== PF3D7_1312600 – 2-oxoisovalerate dehydrogenase subunit alpha in Plasmodium falciparum ==

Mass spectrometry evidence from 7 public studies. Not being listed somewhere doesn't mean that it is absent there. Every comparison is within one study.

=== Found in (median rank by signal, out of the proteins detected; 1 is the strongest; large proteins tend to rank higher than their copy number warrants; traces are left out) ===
- stage V gametocytes	rank 160 of 2300 (1 study)
- gametocytes	rank 320 of 4300 (1 study)
- asexual blood stage (Plasmodium falciparum with Homo sapiens)	rank 630 of 5900 (1 study)
- cultured cells	rank 530 of 3800 (2 studies, 280 to 790)
- cultured cells (Plasmodium falciparum with Homo sapiens)	rank 980 of 2500 (1 study)

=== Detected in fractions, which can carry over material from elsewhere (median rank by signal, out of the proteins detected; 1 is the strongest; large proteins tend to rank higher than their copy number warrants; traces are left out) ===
- gametocytes, 35-45% sucrose fraction	rank 55 of 1700 (1 study)
- gametocytes, 45-60% sucrose fraction	rank 72 of 1700 (1 study)
- gametocytes, 25-35% sucrose fraction	rank 160 of 1600 (1 study)

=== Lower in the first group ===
- Plasmodium falciparum parasites in cultured human red blood cells, whole cell lysate; GID2 knockout vs wild type: 2.3× (n=5)
- Plasmodium falciparum IGP2 gametocytes in cultured human red blood cells; DPL deletion vs wild type, day 9: 1.7× (n=4)

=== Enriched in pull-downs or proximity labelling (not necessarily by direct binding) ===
- anti-FLAG pull-downs from stage V gametocytes of Plasmodium falciparum NF54/iGP2; Pfs230-FLAG pull-down vs wild-type (untagged) pull-down: 2.2× (n=3)